== ABC transport protein, substrate-binding component (BP2418) in Bordetella pertussis [Q7VW51] ==

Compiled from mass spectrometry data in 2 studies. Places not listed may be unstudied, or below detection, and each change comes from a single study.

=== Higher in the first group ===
hfq deletion vs wild type, both in iron-replete medium — Bordetella pertussis Tohama I cultured in Steiner-Scholte medium — quantified only in hfq mutant iron-replete (n=4)
hfq deletion vs wild type, both in iron-depleted medium — Bordetella pertussis Tohama I cultured in Steiner-Scholte medium — quantified only in hfq mutant iron-depleted (n=4)
JN1 rplN 5'-UTR mutant vs wild type — Bordetella pertussis Tohama I bacterial cells grown in Stainer-Scholte medium — 2× (n=3)
JN1 rplN 5'-UTR mutant vs wild type — TCA-precipitated culture supernatant of Bordetella pertussis Tohama I grown in Stainer-Scholte medium — 1.9× (n=3)

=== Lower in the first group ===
iron-depleted vs iron-replete medium, hfq mutant — Bordetella pertussis Tohama I cultured in Steiner-Scholte medium — 2.5× (n=4)